dve-1 (Homeobox protein dve-1) in Caenorhabditis elegans

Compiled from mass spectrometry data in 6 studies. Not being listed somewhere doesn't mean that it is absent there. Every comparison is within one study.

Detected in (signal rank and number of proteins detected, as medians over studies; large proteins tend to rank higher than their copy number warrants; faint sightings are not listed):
- whole organism  #2900 of 5200 (2 studies, 2700 to 3000)
- whole animal  #4200 of 6000 (1 study)

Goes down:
- added Sip1 vs no added chaperone, in insoluble fraction of lysate from non-synchronized hsp-17 deletion Caenorhabditis elegans heated at 37 °C: 2.2-fold (n=4)

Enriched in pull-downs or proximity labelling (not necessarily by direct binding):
- LIN-40::MYC pull-down vs untagged N2 control, in anti-MYC immunoprecipitates from embryo extracts of Caenorhabditis elegans: quantified only in LIN-40::MYC IP (n=4)
- telomeric DNA (TTAGGC)n pull-down vs control DNA (AGGTCA)n pull-down, in biotinylated DNA pull-downs from nuclear-enriched extracts of gravid adult Caenorhabditis elegans: 130-fold (n=8, technical repeats)
- Sip1 pull-down vs pre-immune serum control, at 37 °C, in antiserum co-immunoprecipitations from lysate of mixed-stage Caenorhabditis elegans worms: quantified only in Sip1 37 °C (n=3)
- Hsp16.2 pull-down vs pre-immune serum control, at 37 °C, in antiserum co-immunoprecipitations from lysate of mixed-stage Caenorhabditis elegans worms: quantified only in Hsp16.2 37 °C (n=3)